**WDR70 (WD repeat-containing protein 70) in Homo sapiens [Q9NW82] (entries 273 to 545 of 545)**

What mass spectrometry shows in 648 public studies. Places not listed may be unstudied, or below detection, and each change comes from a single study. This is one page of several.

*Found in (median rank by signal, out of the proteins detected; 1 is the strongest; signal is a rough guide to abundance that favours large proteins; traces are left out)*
* SW48 cells  no. 2200 of 3400 (1 study)
* tumor pericytes  no. 2900 of 5600 (1 study)
* brain endothelial cells  no. 3600 of 8500 (1 study)
* ABC-1 cells  no. 2200 of 3300 (1 study)
* THP-1 macrophages  no. 2900 of 5600 (4 studies, 2300 to 3500)
* COR-L24 cells  no. 3600 of 8500 (1 study)
* aortic endothelial cells  no. 3600 of 8600 (1 study)
* iPSC-derived macrophages  no. 3700 of 9100 (1 study)
* kidney tubular epithelial cells  no. 3700 of 9200 (1 study)
* SW1990 cells  no. 3300 of 7000 (1 study)
* pluripotent stem cells  no. 2900 of 5600 (1 study)
* HepG2 cells  no. 3300 of 7200 (15 studies, middle half 3100 to 3600)
* OVCAR-3 cells  no. 3600 of 8700 (2 studies, 2900 to 4400)
* NBL-S cells  no. 2400 of 3900 (1 study)
* MEL202 R625G-DEG cells  no. 3500 of 7900 (1 study)
* Calu-3 cells  no. 3400 of 7400 (2 studies, 2800 to 4000)
* IMR-90 cells  no. 3400 of 7500 (1 study)
* LNCaP cells  no. 3200 of 6400 (4 studies, 3000 to 3300)
* KM12 cells  no. 2900 of 5500 (2 studies, 2700 to 3100)
* stem cell-derived islets  no. 2700 of 4700 (1 study)
* Burkitt lymphoma tumor  no. 2800 of 4900 (1 study)
* KG-1a cells  no. 3100 of 6000 (1 study)
* HMC3 cells  no. 3600 of 8100 (2 studies, 2900 to 4200)
* OKF6/TERT1 cells  no. 2600 of 4100 (1 study)
* Ewing sarcoma cells  no. 3400 of 7300 (1 study)
* HaCaT cells (Homo sapiens with Human alphaherpesvirus 1)  no. 3000 of 5800 (1 study)
* testis  no. 3000 of 5700 (1 study)
* MUTZ-3 cells  no. 2600 of 4200 (1 study)
* naive T cells  no. 2900 of 5400 (1 study)
* BeWo b30 cells  no. 2500 of 4000 (1 study)
* breast  no. 3100 of 5900 (1 study)
* A549 cells (Homo sapiens with Influenza A virus)  no. 3700 of 8600 (3 studies, 2000 to 3700)
* MRC-5 cells  no. 2400 of 3500 (1 study)
* ML-2 cells  no. 3100 of 5800 (1 study)
* SCC13 cells  no. 2700 of 4400 (1 study)
* colorectal tumor  no. 3600 of 8000 (2 studies, 3200 to 4000)
* SD-1 cells  no. 3100 of 5700 (1 study)
* urothelial tumoroids  no. 2500 of 3800 (1 study)
* T cells  no. 2900 of 5100 (1 study)
* SW480 cells  no. 3400 of 6900 (7 studies, 1700 to 5400)
* T2 cells  no. 2800 of 4700 (1 study)
* skin  no. 3000 of 5400 (1 study)
* cancer-associated fibroblasts  no. 3400 of 6700 (2 studies, 3000 to 3700)
* MKL-1 cells (Homo sapiens with Merkel cell polyomavirus)  no. 2600 of 3900 (1 study)
* SK-N-BE(2) cells (Homo sapiens with Human alphaherpesvirus 3)  no. 3100 of 5600 (1 study)
* hESC-derived organoids  no. 3500 of 7200 (1 study)
* HEK293T cells (Homo sapiens with Severe acute respiratory syndrome coronavirus 2)  no. 3000 of 5200 (1 study)
* pericytes  no. 3300 of 6500 (1 study)
* acute myeloid leukemia cells  no. 2700 of 4300 (1 study)
* HMy2.C1R cells  no. 3700 of 7700 (1 study)
* kidney endothelial cells  no. 3800 of 8500 (1 study)
* SKM-1 cells  no. 3200 of 6000 (1 study)
* peripheral blood leukocytes  no. 2700 of 4100 (1 study)
* lung endothelial cells  no. 3900 of 8500 (1 study)
* KM12SM cells  no. 3400 of 6700 (1 study)
* germinal vesicle oocytes  no. 3200 of 6000 (1 study)
* pancreas  no. 3100 of 5400 (2 studies, 2200 to 3900)
* LS174T cells  no. 3200 of 6000 (1 study)
* telencephalic organoids  no. 3200 of 5900 (1 study)
* neuroblastoma cells  no. 2600 of 3800 (1 study)
* breast tumor  no. 2900 of 4900 (3 studies, 2600 to 4100)
* iPSC-derived retinal pigment epithelium  no. 3700 of 7600 (1 study)
* iPSC-derived cardiomyocyte differentiation culture  no. 2800 of 4400 (1 study)
* BLM cells  no. 3700 of 7700 (1 study)
* WM239A cells  no. 3600 of 7200 (1 study)
* liver metastasis  no. 3600 of 7000 (1 study)
* iPSC-derived myoblasts  no. 3200 of 5700 (1 study)
* CD4+CCR6+ T cells  no. 3000 of 5000 (1 study)
* CD4+ T cells  no. 3800 of 7700 (2 studies, 3000 to 4600)
* brain organoids (Homo sapiens with Oropouche virus)  no. 3100 of 5200 (1 study)
* colon organoids  no. 3700 of 7500 (1 study)
* CD34+ bone marrow cells  no. 2800 of 4100 (1 study)
* HUVEC  no. 4000 of 8500 (3 studies, 3500 to 4100)
* HEL92.1.7 cells  no. 3300 of 5800 (1 study)
* Panc 10.05 cells  no. 3200 of 5500 (1 study)
* liver endothelial cells  no. 4000 of 8400 (1 study)
* valve interstitial cells  no. 3800 of 7600 (1 study)
* A549 cells (Homo sapiens with Simian adenovirus Y25 with Severe acute respiratory syndrome coronavirus 2)  no. 3500 of 6400 (1 study)
* soleus muscle  no. 3300 of 5800 (1 study)
* ovarian tumor  no. 3800 of 7300 (3 studies, 3300 to 4200)
* A1847 cells  no. 2900 of 4400 (1 study)
* pancreatic stellate cells  no. 2900 of 4200 (1 study)
* cardiac endothelial cells  no. 4000 of 8400 (1 study)
* 22Rv1 cells  no. 3300 of 5600 (6 studies, 1600 to 3700)
* blood outgrowth endothelial cells  no. 4000 of 8300 (1 study)
* Hs 578T cells  no. 3300 of 5600 (2 studies, 2800 to 3900)
* cerebral organoids  no. 3800 of 7200 (4 studies, 2500 to 4500)
* lentoid bodies  no. 4100 of 8700 (1 study)
* pericytes (Homo sapiens with Severe acute respiratory syndrome coronavirus 2)  no. 3600 of 6500 (1 study)
* vertebra bone marrow  no. 3300 of 5400 (1 study)
* pericytes (Homo sapiens with Human immunodeficiency virus 1 with Severe acute respiratory syndrome coronavirus 2)  no. 3600 of 6500 (1 study)
* SK-N-BE(2)-C cells  no. 3100 of 4700 (1 study)
* peripheral blood AML blasts  no. 3300 of 5500 (1 study)
* BJ-5ta cells  no. 3600 of 6400 (1 study)
* kidney cortex  no. 3500 of 6200 (1 study)
* CD8+ CAR-T cells  no. 3600 of 6400 (1 study)
* MEG-01 cells  no. 3900 of 7300 (2 studies, 3600 to 4200)
* SU.86.86 cells  no. 4100 of 7900 (1 study)
* Mono-Mac-6 cells  no. 3500 of 6000 (1 study)
* iPSC-derived midbrain progenitor cells  no. 3700 of 6700 (1 study)
* glioblastoma cells  no. 4300 of 8700 (2 studies, 2500 to 6100)
* oral squamous cell carcinoma  no. 3100 of 4600 (1 study)
* PC-3 cells  no. 3600 of 6000 (8 studies, middle half 3000 to 3800)
* lung  no. 4600 of 9800 (2 studies, 3600 to 5500)
* MM6 cells  no. 3600 of 5900 (1 study)
* retinal pigment epithelium  no. 3900 of 7100 (1 study)
* A2780 cells  no. 4000 of 7300 (3 studies, 2000 to 4300)
* pancreatic neuroendocrine neoplasm  no. 4000 of 7000 (1 study)
* A549-hACE2 cells (Homo sapiens with Severe acute respiratory syndrome coronavirus 2)  no. 3900 of 6700 (1 study)
* U-87 MG cells  no. 4200 of 7900 (2 studies, 4000 to 4400)
* AGS cells  no. 3500 of 5300 (3 studies, 3200 to 3600)
* SKOV3-IP1 cells  no. 3800 of 6300 (1 study)
* A549-hACE2 cells  no. 3900 of 6700 (1 study)
* brain microvascular endothelial cells  no. 3900 of 6500 (2 studies, 3500 to 4300)
* metastatic pancreatic ductal adenocarcinoma tumor  no. 4100 of 7000 (1 study)
* H1299 cells  no. 4200 of 7500 (2 studies, 3600 to 4800)
* iPSC-derived astrocytes (Homo sapiens with JC polyomavirus)  no. 4200 of 7600 (1 study)
* placenta barrier model  no. 4100 of 7000 (1 study)
* KM12L4a cells  no. 3700 of 5600 (1 study)
* umbilical vein endothelial cells  no. 3900 of 6300 (2 studies, 3300 to 4500)
* granulosa cells  no. 3800 of 5700 (1 study)
* iPSC-derived endothelial cells  no. 4100 of 6700 (1 study)
* enteroids  no. 4000 of 6300 (1 study)
* HEL cells  no. 3700 of 5500 (1 study)
* TT cells  no. 4500 of 8100 (1 study)
* HCT-15 cells  no. 3700 of 5400 (1 study)
* dermal fibroblasts  no. 3900 of 6100 (4 studies, 2700 to 4200)
* OE33 cells  no. 3700 of 5500 (1 study)
* LS1034 cells  no. 4500 of 7900 (1 study)
* iPSC-derived astrocytes  no. 4300 of 6900 (2 studies, 3800 to 4700)
* GP2d cells  no. 4000 of 6200 (1 study)
* prostate cancer organoids  no. 4300 of 7100 (1 study)
* OV81.2 cells  no. 4400 of 7200 (1 study)
* endothelial colony forming cells  no. 4700 of 8300 (1 study)
* SK-MEL-2 cells  no. 4700 of 8000 (1 study)
* liver sinusoidal endothelial cells  no. 4400 of 6800 (1 study)
* RCC4 cells  no. 4200 of 6300 (1 study)
* kidney  no. 4300 of 6400 (1 study)
* pancreatic tumor  no. 4900 of 8200 (2 studies, 4600 to 5300)
* articular chondrocytes  no. 4700 of 7200 (1 study)
* exocrine pancreas  no. 4500 of 6700 (1 study)
* transplanted colon organoids  no. 4600 of 6700 (1 study)
* OV231 cells  no. 4700 of 7200 (1 study)
* cardiac organoids  no. 4500 of 6600 (1 study)
* N/TERT-1 keratinocytes  no. 4700 of 6900 (1 study)
* cholangiocytes  no. 5000 of 7500 (1 study)
* skin organoid epidermis  no. 4900 of 7100 (1 study)

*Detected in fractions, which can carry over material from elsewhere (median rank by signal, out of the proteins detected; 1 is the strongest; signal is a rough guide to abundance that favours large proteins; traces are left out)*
* HEK293F cells, nucleus  no. 910 of 5100 (1 study)
* Huh7 cells, cytoplasm  no. 1100 of 5700 (1 study)
* U2OS cells, nucleus  no. 850 of 3100 (1 study)
* fibroblasts, cytosol  no. 1400 of 6100 (1 study)
* fibroblasts, cytosol (Homo sapiens with Murine respirovirus)  no. 1400 of 5900 (1 study)
* Huh7 cells, nucleus  no. 1200 of 4200 (1 study)
* fibroblasts, nucleus  no. 1600 of 6600 (1 study)
* fibroblasts, nucleus (Homo sapiens with Murine respirovirus)  no. 1800 of 6600 (1 study)

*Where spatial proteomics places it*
* nucleus  NCI-H1568 cells, NCI-H1975 cells, NCI-H2009 cells, NCI-H727 cells, Flp-In 293 cells, U2OS cells, iNeurons

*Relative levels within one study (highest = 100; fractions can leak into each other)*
* HCC70 cells 100, HCC1187 cells 90, HCC1937 cells 83, HCC1954 cells 73, down to LCC2 cells 50
* OCI-AML3 cells 100, PLB-985 cells 86, SET-2 cells 71, NB4 cells 69, down to MM6 cells 33
* A375 cells 100, RPMI-7951 cells 80, G-361 cells 66, SK-MEL-3 cells 51, down to SH-4 cells 28
* KYSE-270 cells 100, COR-L24 cells 86, SU.86.86 cells 58, TT cells 48
* Jurkat cells 100, HEK293T cells 61, SK-N-AS cells 56, CAL-33 cells 49
* SNU-182 cells 100, Huh7 cells 79, SNU-387 cells 67, PH5CH hepatocytes 60, down to PLC/PRF/5 cells 31
* NCI-H1975 cells 100, Jurkat cells 93, A431 cells 85, LPS141 cells 83, down to SK-MEL-2 cells 32
* HPAC cells 100, MIA PaCa-2 cells 49, PANC-1 cells 39, AsPC-1 cells 23, down to Panc 10.05 cells 18
* SNU-182 cells 100, Huh7 cells 79, SNU-387 cells 66, PH5CM-LTb1 cells 62, down to PLC/PRF/5 cells 31
* GIN28 cells membranes 100

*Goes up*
* human induced pluripotent stem cells 201B7 vs human dermal fibroblasts HDF1388 in culture; iPSC 201B7 vs parental dermal fibroblasts: 2.3x (n=3)
* human NGN3-inducible iPSC-derived neurons (NGN3m line) differentiated in culture; day 3 vs day 0 of doxycycline-induced NGN3 differentiation: 1.5x (n=3)
* human K029A melanoma cells; chronic BRAF-inhibitor resistant vs parental, both DMSO-treated: 1.9x (n=3)
* liver tissue from patients with hepatocellular carcinoma; hepatocellular carcinoma tumor vs adjacent non-tumor tissue: 2.2x (n=124)
* formalin-fixed paraffin-embedded liver tissue from patients with hepatocellular carcinoma; lymphocyte-rich hepatocellular carcinoma vs adjacent normal tissue: 2.2x (n=13)
* lung tissue of non-small cell lung cancer patients; lung tumor vs normal tumor-adjacent tissue: 1.6x (n=25)
* early-stage non-small cell lung cancer tumours; large cell neuroendocrine carcinoma vs adenocarcinoma: 1.7x (n=10)
* laser-microdissected cells from formalin-fixed prostate tissue of a patient with signet ring cell carcinoma; signet ring carcinoma cells vs non-cancerous epithelial cells: 3.4x (n=3)
* human SW620 colorectal adenocarcinoma cells vs human SW480 colorectal adenocarcinoma cells; SW620 vs SW480 cells: 1.4x (n=3)
* PMA-differentiated human THP-1 macrophages; MVA infection (12 h) vs mock-infected (12 h): 2.4x (n=2)
* PMA-differentiated human THP-1 macrophages; MVA infection with cytosine arabinoside (12 h) vs mock-infected (12 h): 1.7x (n=2)

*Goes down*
* human 22Rv1 prostate cancer cells; PeS-9 (4 µM, 48 h) vs DMSO vehicle: 2.2x (n=3)
* chromatin fraction of human BLaER1 cells; 24 h after induction vs uninduced, both DMSO vehicle: 1.7x (n=3)
* choroid plexus organoids grown from a human stem cell line; 1% O2 for 24 h then 24 h normoxia vs healthy normoxia: 1.5x (n=9)
* differentiated epithelial cells of human colon organoids grown in vitro vs stem cells of human colon organoids grown in vitro; differentiated cells vs stem cells: 1.6x (n=3)
* colorectal cancer patient-derived organoid cells expanded in culture; interferon gamma (600 ng/ml, 48 h) vs DMSO vehicle control: 1.4x (n=3)
* 10-week cortical organoids differentiated from human induced pluripotent stem cells vs human induced pluripotent stem cells (UCLiOO017-A-1 line); cortical organoids (IDMA medium) vs undifferentiated iPSCs: 3.3x (n=3)
* 10-week cortical organoids differentiated from human induced pluripotent stem cells vs human induced pluripotent stem cells (UCLiOO017-A-1 line); cortical organoids (BrainPhys medium) vs undifferentiated iPSCs: 7.7x (n=3)
* cultured human cells; FBL knockdown vs scrambled control, 96 h: 1.3x (n=3)
* human FreeStyle 293-F (HEK293) suspension cells; AAV5 triple transfection (72 h) vs mock transfection: 1.6x (n=3)
* human HEK293T cells; MG132 vs DMSO in cysteine-free medium: 1.6x (n=4)
* human HMC3 microglial cells; Torin2 (24 h) vs DMSO: 1.6x (n=3)
* human HT-1080 fibrosarcoma cells; miR-940 overexpression vs control pre-miR transfection: 2.7x (n=4)
* induced hepatocytes differentiated from human iPSCs in culture vs human induced pluripotent stem cells; induced hepatocytes vs iPSCs, both control: 1.8x (n=5)
* human hiPSC-derived Ngn2-induced neurons vs human hiPSCs; Ngn2-induced neurons (18 days) vs hiPSCs: 2.1x (n=2)
* day-12 induced neurons derived from human H9 embryonic stem cells; ATG12 knockout vs wild type: 1.4x (n=3)
* human iPSC-derived NGN2-induced glial-free excitatory neurons (igNeurons) differentiated from iPSCs; 9 days of differentiation vs undifferentiated iPSCs: 1.6x (n=3)
* human iPSC-derived NGN2-induced glial-free excitatory neurons (igNeurons) differentiated from iPSCs; day 40 neurons vs undifferentiated iPSCs: 2.6x (n=3)
* human iPSC-derived cells carrying doxycycline-inducible NGN2, cultured feeder-free; day 7 of neuronal induction vs undifferentiated iPSCs: 1.8x (n=3)
* human iPSC-derived cells carrying doxycycline-inducible NGN2, cultured feeder-free; day 14 of neuronal induction vs undifferentiated iPSCs: 2x (n=3)
* human iPSC-derived cardiomyocytes; day 60 vs day 5 of maturation, wild type: 5.3x (n=3)
* human iPSC-derived cardiomyocytes; day 60 vs day 5 of maturation, cTnC D65A mutant: 2.2x (n=3)
* human induced pluripotent stem cells differentiated into keratinocytes in culture; day 17 of differentiation vs day 0: 1.6x (n=5)
* human KOLF2.1J iPSCs differentiated into neurons in culture; day 7 of neuronal differentiation vs undifferentiated iPSCs: 1.6x (n=5)
* human KOLF2.1J iPSCs differentiated into neurons in culture; day 10 of neuronal differentiation vs undifferentiated iPSCs: 1.5x (n=5)
* human KOLF2.1J iPSCs differentiated into neurons in culture; day 21 of neuronal differentiation vs undifferentiated iPSCs: 1.8x (n=5)
* human KOLF2.1J iPSCs differentiated into neurons in culture; day 28 of neuronal differentiation vs undifferentiated iPSCs: 2x (n=5)
* human NGN3-inducible iPSC-derived neurons (NGN3m line) differentiated in culture; day 5 vs day 3 of doxycycline-induced NGN3 differentiation: 2.3x (n=3)
* human Ff-I01 iPSCs differentiated into hepatocyte-like cells in 2D culture; day 11 of differentiation vs day 0 iPSCs: 1.4x (n=3)
* human Ff-I01 iPSCs differentiated into hepatocyte-like cells in 2D culture; day 13 of differentiation vs day 0 iPSCs: 1.8x (n=3)
* human Ff-I01 iPSCs differentiated into hepatocyte-like cells in 2D culture; day 17 of differentiation vs day 0 iPSCs: 2.9x (n=2)
* human Ff-I01 iPSCs differentiated into hepatocyte-like cells in 2D culture; day 21 of differentiation vs day 0 iPSCs: 2.7x (n=3)
* human jejunal enteroids derived from adult stem cells; apical-out suspension culture vs Matrigel culture, both in differentiation medium for 6 days: 2.8x (n=4)
* human K562 cells with SNORD127 gene inactivated; PMA vs untreated, in SNORD127-inactivated cells: 1.7x (n=3)
* human MDA-MB-231 breast cancer cells; palbociclib (7 days) vs DMSO, in serum-containing medium: 1.6x (n=2)
* human MDA-MB-231 breast cancer cells; palbociclib (7 days) vs DMSO, serum-free medium for the last 24 h: 1.6x (n=3)
* primary human myotubes differentiated in culture from skeletal muscle myoblasts in serum-free medium; day 10 vs day 1 of differentiation, without IGF1: 2x (n=4)
* primary human myotubes differentiated in culture from skeletal muscle myoblasts in serum-free medium; day 10 vs day 1 of differentiation, with IGF1: 2.7x (n=4)
* pancreatic cells differentiated in vitro from human embryonic stem cell line HUES8; day 59 duct-like organoids vs day 13 pancreatic progenitors: 1.3x (n=3)
* human ReNcell neural stem cells differentiated into neurons; day 3 vs day 0 of neuronal induction, 2D culture: 1.5x (n=2)
* human ReNcell neural stem cells differentiated into neurons; day 8 vs day 0 of neuronal induction, 2D culture: 1.7x (n=2)
* human ReNcell neural stem cells differentiated into neurons; day 18 vs day 0 of neuronal induction, 2D culture: 1.9x (n=2)
* human RPE1 cells arrested in G1 with palbociclib; palbociclib 6 days vs 2 days: 1.3x (n=3)
* human RPE1 cells arrested in G1 with palbociclib; palbociclib alone (enlarged) vs palbociclib plus Torin1 for 6 days: 1.4x (n=3)
* human SEM B-cell acute lymphoblastic leukemia cells carrying an auxin-inducible degron on CTCF; CTCF degradation by IAA (24 h) vs untreated: 1.6x (n=3)
* human SEM B-cell acute lymphoblastic leukemia cells carrying an auxin-inducible degron on CTCF; CTCF degradation by IAA (48 h) vs untreated: 1.9x (n=3)
* human SH-SY5Y neuroblastoma cells; differentiated vs undifferentiated, wild type: 1.5x (n=3)
* human SH-SY5Y neuroblastoma cells; FT671 vs DMSO, undifferentiated: 2.1x (n=3)
* human SH-SY5Y neuroblastoma cells; retinoic acid in 10% FBS for 6 days vs undifferentiated: 1.7x (n=3)
* human SH-SY5Y neuroblastoma cells; retinoic acid then retinoic acid plus TPA in 10% FBS for 6 days vs undifferentiated: 1.7x (n=3)
* human SH-SY5Y neuroblastoma cells; retinoic acid then retinoic acid plus TPA in 3% FBS for 6 days vs undifferentiated: 1.5x (n=3)
* PMA-differentiated human THP-1 macrophages vs human THP-1 cells; PMA-differentiated M0 macrophages vs undifferentiated THP-1 monocytes: 1.7x (n=3)

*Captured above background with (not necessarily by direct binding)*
* RIME pull-downs from human 42D enzalutamide-resistant prostate cancer cells; ARNTL pull-down vs IgG, enzalutamide-resistant 42D cells: quantified only in ARNTL 42D (n=4)
* streptavidin pull-downs of biotinylated proteins from human A549 cells expressing BRD9-TurboID vs streptavidin pull-downs of biotinylated proteins from human A549 cells expressing mCherry-TurboID; BRD9-TurboID vs mCherry-TurboID control: 2.5x (n=3)
* streptavidin pull-downs of biotinylated proteins from human HAP1 cells; TurboID-PARP7 pull-down vs parental cells without TurboID: quantified only in TurboID-PARP7 (n=3)
* proximity-labelled proteins in human Flp-In T-REx 293 UPF3B knockout cells; TurboID-UPF3B wild type vs TurboID control: quantified only in UPF3B wild type (n=3)
* streptavidin pull-downs of biotinylated proteins from human HEK293 Flp-In T-REx cells expressing FLAG-TurboID constructs; full-length RNPS1-TurboID vs NLS-TurboID control: 2.7x (n=4)
* streptavidin pull-downs from human HEK293 cells; EHMT2-BirA*Flag pull-down vs BirA*Flag alone: 4.6x (n=3)
* streptavidin pull-downs from human HEK293 cells; BirA*Flag-tLT330 pull-down vs BirA*Flag alone: 2.7x (n=3)
* streptavidin pull-downs from human HEK293 cells; tLT330-BirA*Flag pull-down vs BirA*Flag alone: 4.3x (n=3)
* anti-GFP pull-downs from human HEK293-derived cells; TTC33-EGFP pull-down vs non-tagged control: 5.7x (n=3)
* anti-GFP chromatin pull-downs from human HEK293T cells with doxycycline-induced GFP-tagged protein; ZBTB11-GFP pull-down vs GFP alone: quantified only in ZBTB11-GFP (n=2)
* streptavidin pull-downs from human HEK293T cells expressing a TurboID construct; TurboID-FOXQ1 vs TurboID alone, both with CHIR99021: 9.6x (n=3)
* streptavidin pull-downs of biotinylated proteins from live human HEK293T cells expressing APEX2 constructs; APEX2-lamin A fusion vs free APEX2: 4.8x (n=4)
* native mononucleosome chromatin immunoprecipitates from human HEK293T cells; VPS72 antibody IP vs GFP antibody IP: quantified only in VPS72 IP (n=2)
* anti-FLAG pull-downs from human HEK293T cells; NUDT5-3xFlag pull-down vs untagged control pull-down: 2.6x (n=3, technical repeats)
* anti-FLAG pull-downs from human HEK293T cells; NUDT5 Y74F-3xFlag pull-down vs untagged control pull-down: 2.5x (n=3, technical repeats)
* RNA-binding protein pull-downs from human Jurkat T cells co-incubated with EVs from RBE cells; EV RNA-tagged pull-down vs control, 3 h co-incubation: 3.6x (n=3)
* anti-Flag BAR pull-downs from human MCF7-Tet-Off cells with inducible ERα-Flag; ERα-Flag BAR without doxycycline vs with doxycycline (ERα-Flag silenced): 3.4x (n=3)
* streptavidin pull-downs of biotinylated proteins from human MRC-5/hTERT lung fibroblasts expressing TurboID fusions; IRF9-TurboID vs TurboID-GFP, both with IFN-α2 for 20 min: 3.8x (n=3)
* streptavidin pull-downs of biotinylated proteins from human MRC-5/hTERT lung fibroblasts expressing TurboID fusions; IRF9-TurboID vs TurboID-GFP, both with IFN-α2 for 120 min: 5.7x (n=3)
* anti-CHD1 RIME pull-downs of cross-linked chromatin from human prostate cancer cells vs anti-IgG RIME pull-downs of cross-linked chromatin from human prostate cancer cells; CHD1 pull-down vs IgG control: quantified only in CHD1 IP (n=2)
* BioID proximity-labelled proteins from human T-REx HEK293 cells; NS5 BioID vs negative control: 3.2x (n=4)
* streptavidin pull-downs from human U2OS cell lines stably expressing TurboID constructs; TurboID-PML wild type vs TurboID alone: 3.1x (n=3)
* streptavidin pull-downs from human U2OS cell lines stably expressing TurboID constructs; TurboID-PML wild type vs TurboID alone, both with arsenic trioxide: 3.7x (n=3)

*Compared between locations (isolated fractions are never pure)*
* Homo sapiens; cancer-associated fibroblasts vs cancer cell lines: 1.7x lower (n=3)
* Homo sapiens; fibroblasts vs iPSCs: 1.3x lower (n=3)
* Homo sapiens foreskin fibroblasts; nuclear vs cytoplasmic fraction, mock-infected: 2.1x higher (n=3)
* Homo sapiens HEK293F cells; nuclear fraction vs cytoplasmic fraction: 3.5x higher (n=4)
* human HEK293T cells expressing cleavable epitope-tagged REEP5; microsomes vs cell lysate: 1.6x lower (n=3)
* Homo sapiens; HLE cells vs PH5CH hepatocytes: 1.6x lower (n=3)
* Homo sapiens; HUVECs vs iPSCs: 2.1x lower (n=3)
* Homo sapiens; hiPS cells vs HEK293 cells, both carrying inducible KRAB-dCas9: 3.2x lower (n=3)
* Homo sapiens; KURAMOCHI vs NIHOVCAR3 cells: 1.5x higher (n=6)
* Homo sapiens; KURAMOCHI vs CAOV3 cells: 1.8x higher (n=6)
* extracellular vesicles from human MDA-MB-231 breast cancer cells; MoVes vs small EVs: 1.6x lower (n=3)
* Homo sapiens; RKO cells vs iPSCs: 1.4x lower (n=3)

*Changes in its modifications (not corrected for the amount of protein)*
* K509 acetylation (Q9NW82): human JJN3 multiple myeloma cells; KANSL2 knockout vs wild type: 1.8x lower (n=4)
* S621 phosphorylation (Q9NW82): human ML-1 cells; 10% serum (10 min) vs untreated: 3.1x higher (n=4)
* S621 phosphorylation (Q9NW82): human PANC-1 pancreatic carcinoma cells; vvDD-IL2 vaccinia virus infection vs mock: 1.3x lower (n=4)
* S638 phosphorylation (Q9NW82): human 59M ovarian cancer cells; CT45 siRNA vs control siRNA, carboplatin: 2.1x lower (n=4)
* S638 phosphorylation (Q9NW82): human Jurkat T cells; activation for 15 min vs unstimulated: 2.6x higher (n=3)
* S638 phosphorylation (Q9NW82): human Jurkat T cells; activation for 6 h vs unstimulated: 3.8x higher (n=3)
* S638 phosphorylation (Q9NW82): human Jurkat T cells; activation for 18 h vs unstimulated: 2.8x higher (n=3)
* S638 phosphorylation (Q9NW82): human RPE-1 retinal pigment epithelial cells; DYRK1A(WT)-SFB overexpression vs parental: 1.8x lower (n=4)
* S638 phosphorylation (Q9NW82): differentiated human SGBS adipocytes at day 12 vs human SGBS preadipocytes; differentiated adipocytes (solvent) vs preadipocytes: 1.9x higher (n=4)
* T36 phosphorylation (Q9NW82): human BT-474 cells; 10% serum (10 min) vs untreated: 6.4x lower (n=4)